== CELE_F55B11.2 DUF19 domain-containing protein, Caenorhabditis elegans ==

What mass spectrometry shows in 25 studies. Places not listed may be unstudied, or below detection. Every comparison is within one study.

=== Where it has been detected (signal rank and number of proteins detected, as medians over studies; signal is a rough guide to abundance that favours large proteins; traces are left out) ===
• whole organism	#520 of 3800 (7 studies, 130 to 2000)
• whole body	#790 of 4700 (7 studies, 340 to 2500)
• whole animal	#1000 of 4700 (4 studies, 310 to 1800)
• adult worm	#750 of 2100 (1 study)
• young adult	#1600 of 4900 (3 studies, 660 to 3100)

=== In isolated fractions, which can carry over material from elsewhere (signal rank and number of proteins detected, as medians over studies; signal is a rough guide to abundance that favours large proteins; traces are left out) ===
• whole-animal lysate, soluble fraction	#380 of 4000 (1 study)

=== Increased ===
• adult day 10 vs adult day 1, in single whole adult Caenorhabditis elegans worms: 4.7x (n=10)
• adult day 5 vs adult day 1, in single whole adult Caenorhabditis elegans worms: 2.5x (n=11)
• adult day 10 vs adult day 5, in single whole adult Caenorhabditis elegans worms: 1.8x (n=10)
• day 6 vs day 0, wild type, in insoluble protein aggregates from Caenorhabditis elegans: 4.3x (n=3)
• day 5 vs day 1 of adulthood, wild type, in whole adult C. elegans worms: 1.6x (n=4)
• day 15 vs day 1 of adulthood, wild type, in whole adult C. elegans worms: 4.2x (n=4)
• ncl-1 RNAi vs control RNAi at adult day 6, in whole adult Caenorhabditis elegans worms fed E. coli HT115: 1.5x (n=5)
• ncl-1 RNAi vs control RNAi at adult day 12, in whole adult Caenorhabditis elegans worms fed E. coli HT115: 1.6x (n=5)
• adult day 12 vs adult day 2, both control RNAi, in whole adult Caenorhabditis elegans worms fed E. coli HT115: 4.9x (n=5)
• metformin (100 mM) vs untreated, in wild-type worms, in whole wild-type Caenorhabditis elegans worms grown on E. coli: 2x (n=3)

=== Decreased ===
• mobility class C vs mobility class A, in single whole aged Caenorhabditis elegans worms: 1.5x (n=10)
• mobility class C vs mobility class B, in single whole aged Caenorhabditis elegans worms: 1.5x (n=10)
• ufd-3 mutant vs wild type, in whole Caenorhabditis elegans worms: 2x (n=3)
• rpn-6 RNAi vs empty vector RNAi, in whole day 5 adult Caenorhabditis elegans worms: 2x (n=3)

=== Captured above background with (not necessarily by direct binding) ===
• GCN-1 pull-down vs N2 control, in GFP-Trap pull-downs from Caenorhabditis elegans: 2.3x (n=3)
• SUTU-7::TurboID pull-down vs SEC-61.B TurboID control, in streptavidin pull-downs of biotinylated proteins from whole L4/young adult Caenorhabditis elegans MP3 strain: 3x (n=3)
• SUTU-7::TurboID pull-down in maco-1 mutant vs SEC-61.B TurboID control, in streptavidin pull-downs of biotinylated proteins from whole L4/young adult Caenorhabditis elegans MP3 strain: 3.6x (n=3)
• ENDU-2::EGFP pull-down vs control pull-down, in anti-GFP immunoprecipitates from Caenorhabditis elegans animals: quantified only in ENDU-2 IP (n=2)